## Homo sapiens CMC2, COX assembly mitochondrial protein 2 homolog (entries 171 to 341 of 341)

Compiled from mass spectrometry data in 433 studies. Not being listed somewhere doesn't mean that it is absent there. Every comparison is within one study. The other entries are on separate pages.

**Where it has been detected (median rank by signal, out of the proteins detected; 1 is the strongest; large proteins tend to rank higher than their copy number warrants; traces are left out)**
ovarian tumor  no. 4200 of 8900 (1 study)
liver sinusoidal endothelial cells  no. 3700 of 6800 (1 study)
cholangiocytes  no. 3900 of 7500 (1 study)
lung endothelial cells  no. 4100 of 8500 (1 study)
N/TERT keratinocytes  no. 3100 of 4700 (1 study)
retinal pigment epithelium  no. 3800 of 7100 (1 study)
trophectoderm-like cells  no. 4200 of 8600 (1 study)
colon  no. 3500 of 5800 (2 studies, 3100 to 3800)
head and neck squamous cell carcinoma tumor  no. 4400 of 9200 (1 study)
bone marrow plasma cells  no. 3200 of 4900 (2 studies, 2700 to 3700)
liver endothelial cells  no. 4200 of 8400 (1 study)
jejunal mucosa  no. 3700 of 6400 (1 study)
brain endothelial cells  no. 4200 of 8500 (1 study)
SW1463 cells  no. 4300 of 8600 (1 study)
EA.hy926 cells  no. 4100 of 7900 (2 studies, 3100 to 5100)
LS1034 cells  no. 4200 of 7900 (1 study)
blood outgrowth endothelial cells  no. 4300 of 8300 (1 study)
gastric cancer cell lines  no. 4100 of 7500 (1 study)
THP-1 macrophages  no. 3500 of 5600 (2 studies, 3200 to 3800)
CD34+ hematopoietic stem/progenitor cells  no. 3900 of 7000 (1 study)
cultured adipocytes  no. 3700 of 6000 (1 study)
organotypic epidermis  no. 3900 of 6700 (1 study)
GP2d cells  no. 3700 of 6200 (1 study)
DLD-1 cells  no. 4600 of 9300 (2 studies, 4500 to 4700)
MOLT-4 cells  no. 3400 of 5000 (1 study)
SK-OV-3 cells  no. 3400 of 4900 (1 study)
kidney endothelial cells  no. 4400 of 8500 (1 study)
GSC456 glioblastoma stem cells  no. 4000 of 7000 (1 study)
colorectal adenoma  no. 3800 of 6300 (2 studies, 2900 to 4700)
A549 cells (Homo sapiens with Influenza A virus)  no. 4600 of 8800 (2 studies, 4200 to 4900)
mesenchymal stem cells  no. 4100 of 7200 (2 studies, 4000 to 4200)
MIA PaCa-2 cells  no. 3700 of 5600 (6 studies, 2700 to 4400)
AsPC-1 cells  no. 4000 of 6700 (1 study)
RKO cells  no. 4200 of 7100 (4 studies, 1600 to 5000)
Ramos cells  no. 4100 of 6700 (2 studies, 3700 to 4500)
soleus muscle  no. 3800 of 5800 (1 study)
1BR3-hTERT cells  no. 4300 of 7400 (1 study)
enteroids  no. 4000 of 6300 (1 study)
Flp-In T-REx 293 cells  no. 4600 of 8300 (1 study)
AGS cells  no. 4000 of 6500 (2 studies, 3500 to 4600)
naive T cells  no. 3700 of 5400 (1 study)
hepatic stellate cells  no. 4100 of 6400 (1 study)
endothelial colony forming cells  no. 4600 of 8300 (1 study)
HEL92.1.7 cells  no. 3900 of 5800 (1 study)
umbilical vein endothelial cells  no. 4000 of 6300 (2 studies, 3500 to 4600)
NALM-6 cells  no. 4600 of 8100 (1 study)
colon cancer cells  no. 4000 of 6100 (1 study)
THP-1 cells  no. 4100 of 6400 (3 studies, 3100 to 4600)
ovarian clear cell carcinoma cells  no. 4100 of 6100 (1 study)
valve interstitial cells  no. 4600 of 7600 (1 study)
proximal tubular epithelial cells  no. 4300 of 6400 (1 study)
1321N1 cells  no. 5600 of 11000 (1 study)
A-498 cells  no. 4700 of 7400 (1 study)
WM239A cells  no. 4600 of 7200 (1 study)
HT-1080 cells  no. 5000 of 8200 (3 studies, 3200 to 5300)
BLM cells  no. 4900 of 7700 (1 study)
cultured cancer cells  no. 5100 of 8300 (1 study)
T-ALL cells  no. 4900 of 7500 (1 study)
Ewing sarcoma cells  no. 4900 of 7300 (1 study)
JJN-3 cells  no. 5200 of 8400 (1 study)
liver metastasis  no. 4800 of 7000 (1 study)
DAOY cells  no. 4800 of 7000 (1 study)
iPSC-derived astrocytes (Homo sapiens with JC polyomavirus)  no. 5000 of 7600 (1 study)
embryoid bodies  no. 5600 of 9500 (1 study)
NCI-H1975 cells  no. 5100 of 7900 (1 study)
prefrontal cortex  no. 5400 of 8500 (1 study)
HFFF-TERT fibroblasts (Homo sapiens with Human betaherpesvirus 5)  no. 5200 of 7800 (1 study)
iPSC-derived neuronal cells  no. 5200 of 7600 (1 study)
KBM-7 cells  no. 5200 of 7500 (1 study)
colon organoids  no. 5200 of 7500 (1 study)
iPSC-derived neural cells  no. 5500 of 8300 (1 study)
kidney tubular epithelial cells  no. 5800 of 9200 (1 study)
SK-MEL-147 cells  no. 5500 of 8000 (1 study)
SEM cells  no. 5600 of 8100 (1 study)
NCI-H929 cells  no. 5700 of 8500 (1 study)
ARPE-19 cells  no. 5800 of 8300 (1 study)
SK-MEL-28 cells  no. 6800 of 11000 (1 study)

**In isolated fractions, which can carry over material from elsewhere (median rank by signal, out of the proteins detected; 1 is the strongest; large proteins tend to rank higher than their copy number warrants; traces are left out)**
HEK293 cells, mitochondria  no. 530 of 4200 (5 studies, 350 to 990)
MDA-MB-231 cells, membranes  no. 590 of 4300 (1 study)
SK-N-BE(2)-C cells, plasma membrane  no. 650 of 4900 (1 study)
HEK293T cells, mitochondria  no. 600 of 2800 (2 studies, 560 to 650)
Kelly cells, plasma membrane  no. 690 of 3400 (1 study)
HCT116 cells, mitochondria  no. 640 of 2700 (1 study)
U2OS cells, mitochondrial membranes  no. 780 of 3600 (1 study)
induced pluripotent stem cells, mitochondria-enriched membranes  no. 760 of 3300 (1 study)
U2OS cells, mitochondria-enriched membranes  no. 850 of 3900 (1 study)
SH-SY5Y cells, plasma membrane  no. 1300 of 4600 (1 study)

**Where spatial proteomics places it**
mitochondrion  U2OS cells, NCI-H1975 cells, NCI-H727 cells, Flp-In 293 cells, MRC-5 cells, liver, HEK293 cells, SGBS adipocytes, THP-1 cells, iNeurons, A549 cells

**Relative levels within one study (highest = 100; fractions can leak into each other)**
LCC2 cells 100, MCF7 cells 95, HCC70 cells 70, HCC1954 cells 62, down to HCC1937 cells 49
MCF7 cells 100, SUM149PT cells 97, BT-20 cells 68, T47D cells 65, down to MDA-MB-157 cells 42
SK-MEL-1 cells 100, G-361 cells 69, SH-4 cells 59, A375 cells 57, down to RPMI-7951 cells 27
Jurkat cells 100, HEK293T cells 83, CAL-33 cells 66, SK-N-AS cells 48
Huh7 cells 100, PH5CH hepatocytes 67, SNU-182 cells 57, Hep3B cells 55, down to SNU-387 cells 24
MCF7 cells 100, K562 cells 73, NCI-H2030 cells 67, Jurkat cells 61, down to A431 cells 33
MCF7 cells 100, LNCaP cells 88, A549 cells 83, RKO cells 83, down to U2OS cells 13
Huh7 cells 100, PH5CH-LTm cells 71, PH5CH cells 66, PH5CM-LTb1 cells 62, down to SNU-387 cells 24
K562 cells 100, NOMO-1 cells 40, MOLM-16 cells 38
fractions of MDA-MB-231 cells: motile vesicles 100, blebbisomes 37, large extracellular vesicles 24, small extracellular vesicles 4

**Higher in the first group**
human 22Rv1 prostate cancer cells vs human RWPE-1 benign prostate epithelial cells; 22Rv1 prostate cancer cells vs benign RWPE-1 cells, both in MEM: 2.1-fold (n=3)
human A673 Ewing sarcoma cells; 3D culture vs 2D adherent culture, control shGFP cells: 1.3-fold (n=3)
primary B cells isolated from human peripheral blood and cultured; EBV infection (4 days) vs uninfected: 1.5-fold (n=3)
primary B cells isolated from human peripheral blood and cultured; EBV infection (7 days) vs uninfected: 1.6-fold (n=3)
primary B cells isolated from human peripheral blood and cultured; EBV infection (14 days) vs uninfected: 1.6-fold (n=3)
primary B cells isolated from human peripheral blood and cultured; EBV infection (28 days) vs uninfected: 1.7-fold (n=3)
cultured human cells; STM METTL3 inhibitor vs DMSO: 1.4-fold (n=4)
adipocytes differentiated in culture from stromal vascular fraction cells of human subcutaneous adipose tissue; rosiglitazone vs solvent control: 4.8-fold (n=7)
patient-derived GNS166 glioma stem cells cultured as adherent neural stem cell cultures; 5 µM FRB56 vs untreated: 1.6-fold (n=4)
human HCC827 lung adenocarcinoma cells; gefitinib-resistant HCC827/GR vs parental HCC827: 1.7-fold (n=3)
human HMC3 microglial cells; narciclasine (24 h) vs DMSO: 1.6-fold (n=3)
human HT-29 colorectal adenocarcinoma cells; 50 µM mitragynine (24 h) vs DMSO vehicle: 1.8-fold (n=5)
induced hepatocytes differentiated from human iPSCs in culture vs human induced pluripotent stem cells; induced hepatocytes vs iPSCs, both control: 1.8-fold (n=5)
human induced pluripotent stem cells 201B7 vs human dermal fibroblasts HDF1388 in culture; iPSC 201B7 vs parental dermal fibroblasts: 1.6-fold (n=3)
human Ff-I01 iPSCs differentiated into hepatocyte-like cells in 2D culture; day 7 of differentiation vs day 0 iPSCs: 2.4-fold (n=3)
human Ff-I01 iPSCs differentiated into hepatocyte-like cells in 2D culture; day 9 of differentiation vs day 0 iPSCs: 2.4-fold (n=3)
human Ff-I01 iPSCs differentiated into hepatocyte-like cells in 2D culture; day 11 of differentiation vs day 0 iPSCs: 2.6-fold (n=3)
human Ff-I01 iPSCs differentiated into hepatocyte-like cells in 2D culture; day 13 of differentiation vs day 0 iPSCs: 2.9-fold (n=3); this study has 2 more such comparisons
human LNCaP prostate cancer cells vs human RWPE-1 benign prostate epithelial cells; LNCaP prostate cancer cells vs benign RWPE-1 cells, both in MEM: 1.9-fold (n=3)
human OMM2.5 uveal melanoma cells expressing Cas9 with a doxycycline-inducible CDS2 sgRNA; doxycycline-induced CDS2 knockout vs DMSO vehicle: 1.8-fold (n=3)
human pancreatic ductal adenocarcinoma cells; JWJ-01-306 (5 days) vs DMSO: 1.6-fold (n=3)
human PaTu-8902 pancreatic cancer cells; 500 nM brequinar (7 days) vs DMSO: 1.5-fold (n=3)
human PaTu-8902 pancreatic cancer cells; 5 uM brequinar (7 days) vs DMSO: 1.5-fold (n=3)
human PaTu-8988T pancreatic cancer cells; 5 uM brequinar (24 h) vs DMSO: 1.3-fold (n=3)
in vitro differentiated human SGBS adipocytes; rosiglitazone vs DMSO (8 days): 1.6-fold (n=3)
in vitro differentiated human SGBS adipocytes; 10 µM TBBPS vs DMSO (8 days): 1.6-fold (n=4)
human SH-SY5Y neuroblastoma cells; retinoic acid in 10% FBS for 6 days vs undifferentiated: 1.5-fold (n=3)
human SH-SY5Y neuroblastoma cells; differentiation for 10 days vs undifferentiated, wild type: 1.7-fold (n=3)
vastus lateralis skeletal muscle of adult men; long-term endurance training vs untrained, in men: 1.7-fold (n=9)
vastus lateralis skeletal muscle of adult women; long-term endurance training vs untrained, in women: 1.4-fold (n=8)
human SW620 colorectal adenocarcinoma cells vs human SW480 colorectal adenocarcinoma cells; SW620 vs SW480 cells: 2.4-fold (n=3)

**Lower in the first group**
human 22Rv1 prostate cancer cells; PeS-9 (4 µM, 48 h) vs DMSO vehicle: 2.3-fold (n=3)
human A375 melanoma cells; riboflavin-deficient vs 1 µM riboflavin medium, 144 h: 3.1-fold (n=5)
cultured human cells; FBL knockdown vs scrambled control, 96 h: 1.3-fold (n=3)
human neural stem cells differentiated in culture for 14 days vs human neural stem cells in culture; 14 days of differentiation (PBS) vs undifferentiated: 2.2-fold (n=3)
human gingival fibroblasts cultured in vitro; HSV-1 infection 36 h vs 0 h: 1.5-fold (n=3)
human gingival fibroblasts cultured in vitro; HSV-1 infection 48 h vs 0 h: 1.7-fold (n=3)
human gingival fibroblasts cultured in vitro; HSV-1 infection 72 h vs 0 h: 1.5-fold (n=3)
human GSC456 glioblastoma stem cells; YRDC knockdown vs control knockdown, both in high threonine medium: 1.4-fold (n=4)
human Flp-In T-REx HEK293 cells inducibly expressing V5-FLAG-tagged GCase or empty vector; E326K GCase overexpression vs empty vector: 1.3-fold (n=2)
human HEK293T cells; FOXRED1 knockout vs wild type: 5.7-fold (n=3)
human HEK293T cells; MG132 vs DMSO in cysteine-free medium: 1.6-fold (n=4)
human hematopoietic stem cells cultured ex vivo; day 11 vs day 7 of culture: quantified only in Day 7 (n=4)
human Huh7 hepatoma cells; 10 mM FAC with copper vs untreated: 2.8-fold (n=4)
human Huh7 hepatoma cells; 10 mM FAC with copper vs 10 mM FAC alone: 2.2-fold (n=4)
human Huh7.5 hepatoma cells transduced with lentivirus; Zika virus infection vs mock, in empty-vector control cells: 2.1-fold (n=4)
proliferative early-passage human IMR90 lung fibroblasts; serum starvation (0.01% FBS, 1 day) vs complete medium: 2.3-fold (n=3)
human hiPSC-derived Ngn2-induced neurons vs human hiPSCs; Ngn2-induced neurons (18 days) vs hiPSCs: 2.6-fold (n=2)
human iPSC-derived cells carrying doxycycline-inducible NGN2, cultured feeder-free; day 14 of neuronal induction vs undifferentiated iPSCs: 2.1-fold (n=3)
lysosomes isolated by Lyso-IP from human K562 CRISPRi cells (total lysosomal extract); ATP6V1E1 knockdown vs non-targeting control: 1.4-fold (n=3)
human KM-12 colorectal cancer cells; 100 nM CG-428 (2 h) vs DMSO: 1.6-fold (n=3)
human LNCaP cells; compound T (48 h) vs DMSO: 1.6-fold (n=3)
human LX2 hepatic stellate cells; A-83-01 vs no inhibitor, both with TGFb: 1.7-fold (n=3)
human LX2 hepatic stellate cells; 25% cell-free amniotic fluid vs none, both with TGFb: 1.5-fold (n=3)
human OE33 oesophageal adenocarcinoma cells; radioresistant OE33R vs parental radiosensitive OE33P: 1.6-fold (n=4)
human RD embryonal rhabdomyosarcoma cells; STAU1 knockdown vs control: 1.5-fold (n=3)
human ReNcell neural stem cells differentiated into neurons; day 8 vs day 0 of neuronal induction, 2D culture: 2.5-fold (n=2)
human ReNcell neural stem cells differentiated into neurons; day 18 vs day 0 of neuronal induction, 2D culture: 3.2-fold (n=2)
human ReNcell neural stem cells differentiated into neurons; day 3 vs day 0 of neuronal induction, 3D culture: 1.7-fold (n=2)
human ReNcell neural stem cells differentiated into neurons; day 8 vs day 0 of neuronal induction, 3D culture: 3.6-fold (n=2)
human ReNcell neural stem cells differentiated into neurons; day 18 vs day 0 of neuronal induction, 3D culture: 4.9-fold (n=2)
human SK-N-BE2 neuroblastoma cells expressing Cas9; MPP8 knockout vs non-targeting control: quantified only in NTC control (n=3)
human THP-1 cells; Semliki Forest virus infection vs mock: 2.9-fold (n=4)
human umbilical vein endothelial cells (HUVEC) cultured under flow or static conditions; laminar shear stress vs static: 1.7-fold (n=4)

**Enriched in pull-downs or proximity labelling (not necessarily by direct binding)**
anti-FLAG pull-downs from mitochondria of human HEK293T cells; TOMM22-FLAG pull-down vs empty vector pull-down, both after tBu-PhoX crosslinking: quantified only in TOMM22-FLAG crosslinked (n=5)
anti-His pull-downs from human HEK293T Flp-In T-REx cells after DSP cross-linking and digitonin lysis; AFG3L2-His pull-down vs cells without His-tagged bait: 3.2-fold (n=4)
anti-His pull-downs from human HEK293T Flp-In T-REx cells after DSP cross-linking and digitonin lysis; AFG3L2 E408Q-His pull-down vs cells without His-tagged bait: 3.4-fold (n=4)
APEX2 proximity-labelling streptavidin pull-downs from human U2OS Flp-In T-REx cells expressing mitochondria-anchored FRB-FIS1; APEX2-ULK1-K46I vs APEX2 alone, both tethered to mitochondria: 3-fold (n=3)

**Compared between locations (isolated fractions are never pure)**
Homo sapiens CD4+ T cells; membrane/organelle fraction vs cytosol, resting cells: 3.2-fold higher (n=3)
Homo sapiens; HT-29 cells vs iPSCs: 3.6-fold higher (n=3)
extracellular vesicles from human MDA-MB-231 breast cancer cells; MoVes vs small EVs: 29-fold higher (n=3)
Homo sapiens; hSYN1::dTomato+ neurons vs SOX2::EGFP+ progenitors at day 90: 1.5-fold lower (n=3)

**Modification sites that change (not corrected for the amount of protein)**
S59 phosphorylation (Q9NRP2): human MCF7 breast cancer cells; long-term oestrogen deprivation (LTED) vs estradiol-supplemented wild type: 3.5-fold higher (n=3)